**Compounds identified in culture supernatant of the cyanobacterium Tolypothrix tenuis SAG 94.79**

Tolypothrix tenuis is a filamentous cyanobacterium that forms heterocysts, specialised cells for nitrogen fixation. Cultures were grown in shaking flasks and the cells removed by centrifugation. The spent medium was concentrated by solid-phase extraction, and compounds were named by matching their fragment spectra against reference libraries.

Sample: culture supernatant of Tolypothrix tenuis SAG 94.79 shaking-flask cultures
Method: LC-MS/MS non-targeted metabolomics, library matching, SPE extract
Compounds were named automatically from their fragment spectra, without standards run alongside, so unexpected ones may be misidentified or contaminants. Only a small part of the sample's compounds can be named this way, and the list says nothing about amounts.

5'-Methylthioinosine; Arginine; Dihydroactinidiolide; Loliolide; Lumichrome; N,N'-Diacetylcadaverine; N,N'-Diacetylputrescine; N-Acetylglucosamine; N6-Threonylcarbamoyladenosine; Val-Trp.

Two identifications are carotenoid breakdown products: loliolide and dihydroactinidiolide. N,N'-diacetylputrescine and N,N'-diacetylcadaverine are acetylated polyamines. 5'-Methylthioinosine is a deaminated form of 5'-methylthioadenosine, a by-product of polyamine synthesis.